## GPD1, Glycerol-3-phosphate dehydrogenase [NAD(+)], cytoplasmic in Bos taurus [Q5EA88]

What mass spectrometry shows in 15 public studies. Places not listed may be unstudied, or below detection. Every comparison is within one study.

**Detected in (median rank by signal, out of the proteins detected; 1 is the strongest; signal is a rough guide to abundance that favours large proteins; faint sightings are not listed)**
- kidney | no. 90 of 5200 (1 study)
- longissimus thoracis muscle | no. 43 of 600 (1 study)
- skeletal muscle | no. 60 of 580 (2 studies, 52 to 68)
- submandibular gland | no. 220 of 3100 (1 study)
- foodcrust | no. 120 of 230 (1 study)
- liver | no. 280 of 720 (1 study)
- milk somatic cells | no. 450 of 1500 (1 study)
- testis | no. 890 of 4400 (1 study)
- cottage cheese (microbial community with Bos taurus) | no. 460 of 700 (1 study)
- cerebral cortex | no. 730 of 1200 (1 study)

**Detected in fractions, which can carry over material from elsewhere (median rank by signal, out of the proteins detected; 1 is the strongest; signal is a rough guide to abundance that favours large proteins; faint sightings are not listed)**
- lens cortex, insoluble fraction | no. 77 of 1200 (1 study)
- lens cortex, soluble fraction | no. 96 of 710 (1 study)
- milk, extracellular vesicles | no. 85 of 500 (2 studies, 43 to 130)
- liver, membranes | no. 180 of 1000 (1 study)